Homo sapiens Retinol dehydrogenase 14 (RDH14) [Q9HBH5] (entries 1 to 222 of 668)

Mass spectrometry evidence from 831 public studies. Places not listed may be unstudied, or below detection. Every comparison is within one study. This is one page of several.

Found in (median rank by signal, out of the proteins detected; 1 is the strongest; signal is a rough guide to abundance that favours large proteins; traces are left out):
  exocrine pancreas parenchyma	rank 360 of 5900 (1 study)
  pancreatic stroma	rank 400 of 5300 (1 study)
  NIH:OVCAR-3 cells	rank 500 of 4900 (1 study)
  ES-2 cells	rank 580 of 4800 (1 study)
  KURAMOCHI cells	rank 600 of 5100 (1 study)
  interventricular septum	rank 640 of 5400 (1 study)
  OVSAHO cells	rank 660 of 5000 (1 study)
  IGROV1 cells	rank 690 of 5200 (1 study)
  skin tumor	rank 850 of 6500 (1 study)
  CaOV3 cells	rank 800 of 5000 (1 study)
  Purkinje cells	rank 690 of 3400 (1 study)
  primary hepatocytes	rank 910 of 5400 (2 studies, 22 to 1800)
  heart	rank 850 of 4200 (3 studies, 810 to 1800)
  iPSC-derived dopaminergic neurons	rank 1200 of 8800 (1 study)
  left atrium	rank 980 of 5300 (1 study)
  valve interstitial cells	rank 1200 of 7600 (1 study)
  retinal pigment epithelium	rank 1200 of 7100 (1 study)
  BLM cells	rank 1200 of 7700 (1 study)
  pancreatic neuroendocrine neoplasm	rank 1200 of 7000 (1 study)
  heart left ventricle	rank 970 of 4300 (4 studies, 880 to 1200)
  right atrium	rank 1100 of 5200 (2 studies, 1000 to 1100)
  nasal mucosa	rank 990 of 4000 (1 study)
  iPSC-derived cardioids	rank 1100 of 4600 (1 study)
  pancreatic cancer cells	rank 1300 of 6300 (3 studies, 390 to 2600)
  myocardium	rank 870 of 2800 (1 study)
  Merkel cell carcinoma xenograft tumor (Homo sapiens with Mus musculus)	rank 1700 of 11000 (1 study)
  CD4+ T cells	rank 1400 of 7700 (1 study)
  hepatic stellate cells	rank 1300 of 6400 (1 study)
  right ventricle myocardium	rank 860 of 2600 (1 study)
  SK-MEL-147 cells	rank 1500 of 8000 (1 study)
  thoracic aorta	rank 1400 of 6800 (1 study)
  medulloblastoma tumor	rank 1500 of 8300 (1 study)
  NCI-H1975 cells	rank 1500 of 7900 (1 study)
  left ventricle myocardium	rank 910 of 2700 (2 studies, 880 to 930)
  COR-L24 cells	rank 1600 of 8500 (1 study)
  143B cells	rank 1200 of 4500 (1 study)
  pancreas	rank 1400 of 6200 (3 studies, 1200 to 3500)
  JHOC-5 cells	rank 1500 of 6900 (2 studies, 800 to 2200)
  platelets	rank 1100 of 3500 (2 studies, 430 to 1700)
  proximal tubular epithelial cells	rank 1500 of 6400 (1 study)
  myospheres	rank 910 of 2500 (1 study)
  left ventricle	rank 1300 of 5000 (5 studies, 950 to 2500)
  prefrontal cortex	rank 1800 of 8500 (1 study)
  NUGC-4 cells	rank 920 of 2300 (1 study)
  bone marrow plasma cells	rank 1400 of 4900 (2 studies, 1200 to 1500)
  breast tumor	rank 1300 of 4600 (5 studies, 1200 to 2100)
  NCI-H660 cells	rank 1900 of 9500 (1 study)
  N/TERT-1 keratinocytes	rank 1700 of 6900 (1 study)
  pancreatic islets	rank 1500 of 5800 (2 studies, 1200 to 1900)
  SK-MEL-28 cells	rank 1700 of 7000 (2 studies, 1400 to 2000)
  cardiac microtissue	rank 1200 of 3300 (1 study)
  transplanted colon organoids	rank 1400 of 4700 (1 study)
  pericytes	rank 1700 of 6500 (1 study)
  iris	rank 1100 of 2800 (1 study)
  astrocytes (Homo sapiens with Human immunodeficiency virus 1 with Severe acute respiratory syndrome coronavirus 2)	rank 1600 of 5600 (1 study)
  A431 cells	rank 1900 of 7900 (3 studies, 1700 to 2700)
  temporal cortex	rank 1500 of 4800 (2 studies, 1300 to 1700)
  aortic smooth muscle cells	rank 1500 of 5300 (1 study)
  occipital artery	rank 1400 of 4200 (1 study)
  LPS141 cells	rank 1700 of 6600 (1 study)
  temporal artery	rank 1400 of 4200 (1 study)
  OV231 cells	rank 1800 of 7200 (1 study)
  jejunal enterocytes	rank 1700 of 6200 (1 study)
  SK-OV-3 cells	rank 1500 of 4900 (2 studies, 550 to 2500)
  skin mast cells	rank 1200 of 2900 (1 study)
  differentiated neurons	rank 1200 of 3200 (1 study)
  skin	rank 1500 of 4700 (3 studies, 840 to 2200)
  bile duct	rank 1500 of 4600 (1 study)
  induced hepatocytes	rank 1700 of 5900 (1 study)
  skin fibroblasts	rank 1600 of 5000 (4 studies, 1100 to 2400)
  adrenal gland	rank 1800 of 6300 (3 studies, 460 to 2900)
  hepatocytes	rank 1300 of 3500 (7 studies, 1100 to 2100)
  colon goblet cells	rank 1900 of 6800 (1 study)
  adipose tissue mast cells	rank 1200 of 3000 (1 study)
  VL-17A cells	rank 1800 of 6100 (1 study)
  astrocytes (Homo sapiens with Severe acute respiratory syndrome coronavirus 2)	rank 1700 of 5600 (1 study)
  articular chondrocytes	rank 2000 of 7200 (1 study)
  brainstem organoids	rank 1300 of 3000 (1 study)
  astrocytes	rank 1700 of 5600 (1 study)
  cerebral cortex	rank 1700 of 5500 (5 studies, 1500 to 2500)
  NCI-H2030 cells	rank 1700 of 5600 (2 studies, 1400 to 2100)
  kidney tubulointerstitium	rank 1900 of 6800 (1 study)
  limbal epithelial stem cells	rank 1500 of 4100 (1 study)
  tumor	rank 1800 of 6200 (1 study)
  Hs 578T cells	rank 1800 of 5800 (1 study)
  SaOS-2 cells	rank 2000 of 7000 (1 study)
  cultured cancer cells	rank 2200 of 8300 (1 study)
  jejunal mucosa	rank 1900 of 6400 (1 study)
  cultured adipocytes	rank 1800 of 6000 (1 study)
  entorhinal cortex	rank 1700 of 4800 (1 study)
  sperm	rank 1700 of 5000 (4 studies, 1600 to 2000)
  exocrine pancreas	rank 1800 of 5800 (2 studies, 1400 to 2300)
  liver spheroids	rank 1900 of 5900 (1 study)
  SU.86.86 cells	rank 2200 of 7900 (1 study)
  glioblastoma primary cells	rank 1400 of 3200 (1 study)
  olfactory bulb	rank 1400 of 3300 (1 study)
  liver sinusoidal endothelial cells	rank 2000 of 6800 (1 study)
  meninges	rank 1400 of 3100 (1 study)
  bronchoalveolar lavage fluid	rank 1700 of 4600 (1 study)
  stem cell-derived cardiomyocyte aggregates	rank 1600 of 4000 (1 study)
  right atrial appendage	rank 1600 of 3900 (1 study)
  pheochromocytoma cells	rank 1500 of 3600 (1 study)
  chronic lymphocytic leukemia cells	rank 1600 of 3800 (3 studies, 1400 to 1600)
  GSC456 glioblastoma stem cells	rank 2100 of 7000 (1 study)
  T-ALL cells	rank 2200 of 7500 (1 study)
  medulloblastoma	rank 2200 of 7700 (2 studies, 1500 to 3000)
  coronary artery endothelial cells	rank 1800 of 4800 (1 study)
  PEO1 cells	rank 2000 of 6300 (1 study)
  jejunal enteroids	rank 2100 of 6700 (1 study)
  differentiated neural progenitor cells	rank 2000 of 5900 (1 study)
  lung	rank 2200 of 7300 (4 studies, 1600 to 3100)
  MFM223 and MDA-MB-231 cells	rank 2200 of 6900 (1 study)
  perirhinal cortex	rank 1800 of 4900 (1 study)
  thyroid	rank 1200 of 1900 (1 study)
  enteroids	rank 2100 of 6300 (1 study)
  DAOY cells	rank 2200 of 7000 (1 study)
  cardiac organoids	rank 1900 of 5200 (2 studies, 1800 to 2000)
  QBI-293 cells	rank 2200 of 7000 (1 study)
  placenta barrier model	rank 2200 of 7000 (1 study)
  BT-20 cells	rank 2400 of 8100 (1 study)
  hepatocyte spheroids	rank 1600 of 3700 (1 study)
  vertebra bone marrow	rank 2000 of 5400 (1 study)
  LNCaP cells	rank 2100 of 6300 (5 studies, 1700 to 3700)
  OVCAR-3 cells	rank 2500 of 8700 (2 studies, 2400 to 2700)
  pericytes (Homo sapiens with Severe acute respiratory syndrome coronavirus 2)	rank 2200 of 6500 (1 study)
  MKN45 cells	rank 1300 of 2400 (1 study)
  pericytes (Homo sapiens with Human immunodeficiency virus 1 with Severe acute respiratory syndrome coronavirus 2)	rank 2200 of 6500 (1 study)
  peripheral blood leukocytes	rank 1700 of 4100 (1 study)
  rectal cancer	rank 1700 of 4000 (1 study)
  PC-3 cells	rank 2200 of 6600 (8 studies, middle half 2000 to 2400)
  SK-MEL-2 cells	rank 2200 of 6600 (1 study)
  meibomian gland carcinoma cells	rank 1700 of 3800 (1 study)
  glioma stem cells	rank 2300 of 7000 (3 studies, 1900 to 3300)
  SK-N-BE(2) cells (Homo sapiens with Human alphaherpesvirus 3)	rank 2100 of 5600 (1 study)
  melanoma	rank 2400 of 7300 (3 studies, 880 to 4100)
  ovarian carcinoma	rank 1800 of 4400 (1 study)
  dentate gyrus	rank 1900 of 4900 (1 study)
  HT-1080 cells	rank 2500 of 8200 (3 studies, 2400 to 2600)
  trigeminal ganglion	rank 1300 of 2300 (1 study)
  TT cells	rank 2500 of 8100 (1 study)
  MD55A3 cells	rank 2500 of 7700 (1 study)
  LS174T cells	rank 2200 of 6000 (1 study)
  brain	rank 2000 of 4900 (4 studies, 1500 to 2800)
  iPSC-derived retinal pigment epithelium	rank 2500 of 7600 (1 study)
  HLE-B3 cells	rank 2000 of 4600 (1 study)
  small airway	rank 1500 of 2600 (1 study)
  kidney tubular epithelial cells	rank 2800 of 9200 (1 study)
  intestine	rank 1500 of 2600 (1 study)
  cerebellum	rank 1800 of 3700 (3 studies, 1600 to 1900)
  endometrium	rank 1800 of 4000 (1 study)
  colon organoids	rank 2500 of 7500 (1 study)
  BE(2)-C cells	rank 2500 of 7400 (1 study)
  RD cells	rank 2600 of 7700 (2 studies, 2400 to 2700)
  telencephalic organoids	rank 2200 of 5900 (1 study)
  stem cell-derived islets	rank 2000 of 4700 (1 study)
  kidney tubules	rank 2100 of 5000 (1 study)
  H4 neuroglioma cells	rank 1700 of 3500 (1 study)
  OECM-1 cells	rank 2400 of 6700 (1 study)
  skeletal muscle myotubes	rank 1700 of 3400 (2 studies, 1600 to 1800)
  iPSC-derived midbrain progenitor cells	rank 2400 of 6700 (1 study)
  ovarian tumor	rank 2500 of 7300 (3 studies, 2200 to 3100)
  293T cells	rank 2600 of 7600 (1 study)
  MCF10A cells	rank 2500 of 7300 (4 studies, 1600 to 4000)
  tumor-associated macrophages	rank 2000 of 4700 (2 studies, 1700 to 2400)
  WaGa cells (Homo sapiens with Merkel cell polyomavirus)	rank 1900 of 4200 (1 study)
  KYSE-270 cells	rank 2700 of 8300 (1 study)
  microglia	rank 2500 of 7200 (1 study)
  DU145 cells	rank 2400 of 6200 (2 studies, 2000 to 2700)
  pelvis bone marrow	rank 2200 of 5500 (1 study)
  cancer-associated fibroblasts	rank 2400 of 6700 (2 studies, 1600 to 3300)
  PSN1 cells	rank 2800 of 8900 (1 study)
  kidney cortex	rank 2400 of 6200 (1 study)
  SEM cells	rank 2700 of 8100 (1 study)
  frontal cortex	rank 2200 of 5500 (2 studies, 2100 to 2400)
  293T cells (Homo sapiens with Severe acute respiratory syndrome coronavirus 2)	rank 2600 of 7600 (1 study)
  peripheral blood AML blasts	rank 2200 of 5500 (1 study)
  left atrial appendage	rank 1400 of 2200 (1 study)
  monocyte-derived macrophages	rank 2300 of 5700 (6 studies, 1500 to 3400)
  adipocytes	rank 1800 of 3700 (2 studies, 1700 to 2000)
  skull bone marrow	rank 2000 of 4300 (1 study)
  craniopharyngioma	rank 1800 of 3600 (1 study)
  intestinal organoid monolayers (Homo sapiens with microbial community)	rank 2400 of 6300 (1 study)
  OE33 cells	rank 2300 of 5500 (1 study)
  leukemic stem/progenitor cells	rank 2700 of 7800 (1 study)
  macrophages	rank 1800 of 3600 (2 studies, 1400 to 2300)
  SW1463 cells	rank 2800 of 8600 (1 study)
  A549-ACE2 cells (Homo sapiens with Severe acute respiratory syndrome-related coronavirus)	rank 2100 of 4800 (1 study)
  OE19 cells	rank 1800 of 3200 (1 study)
  A549-ACE2 cells (Homo sapiens with Severe acute respiratory syndrome coronavirus 2)	rank 2300 of 5500 (2 studies, 2000 to 2500)
  iPSC-derived astrocytes	rank 2500 of 6800 (4 studies, 1700 to 3600)
  white matter	rank 1900 of 3600 (3 studies, 1800 to 2500)
  U-87 MG cells	rank 2700 of 7400 (3 studies, 2000 to 3400)
  Calu-3 cells	rank 2700 of 7400 (2 studies, 2300 to 3100)
  carotid atherosclerotic plaque	rank 2100 of 4400 (1 study)
  HFE145 cells	rank 1500 of 2400 (1 study)
  colorectal adenoma	rank 2200 of 5200 (2 studies, 2100 to 2400)
  fibroblasts (Homo sapiens with Human betaherpesvirus 5)	rank 2600 of 6900 (1 study)
  pancreatic tumor epithelium	rank 1800 of 3200 (1 study)
  naive T cells	rank 2300 of 5400 (1 study)
  Flp-In T-REx 293 cells	rank 2900 of 8300 (1 study)
  iPSC-derived cardiomyocytes	rank 2500 of 6300 (4 studies, 1700 to 3600)
  endothelial colony forming cells	rank 2900 of 8300 (1 study)
  1411H cells	rank 1400 of 2100 (1 study)
  CA1 region of hippocampus	rank 2300 of 5300 (1 study)
  HepG2 cells	rank 2500 of 6200 (19 studies, middle half 2100 to 2900)
  HL-60 cells	rank 2400 of 5700 (3 studies, 2100 to 3600)
  synovial fibroblasts	rank 2400 of 6000 (1 study)
  lentoid bodies	rank 2900 of 8700 (1 study)
  T cells	rank 2100 of 4600 (2 studies, 1300 to 3000)
  hTERT RPE-1 cells	rank 2800 of 7800 (2 studies, 2000 to 3600)
  midbrain organoids	rank 2500 of 6300 (1 study)
  kidney	rank 2100 of 4200 (4 studies, 1700 to 2900)
  memory T cells	rank 2400 of 5500 (1 study)
  honeycomb cyst airway	rank 1900 of 3500 (1 study)
  foreskin fibroblasts	rank 2700 of 7200 (1 study)
  bone marrow mesenchymal stromal cells	rank 2200 of 4800 (2 studies, 2000 to 2400)
  HEK293A cells	rank 2100 of 4400 (1 study)
  Huh7 cells (Homo sapiens with Severe acute respiratory syndrome coronavirus 2)	rank 2800 of 7600 (1 study)
  diffuse intrinsic pontine glioma cells	rank 1600 of 2600 (1 study)
  mobilized peripheral blood CD34+ cells	rank 2900 of 8300 (1 study)
  92-1 cells	rank 1800 of 2900 (1 study)
  esophagus	rank 2500 of 5900 (2 studies, 2200 to 2700)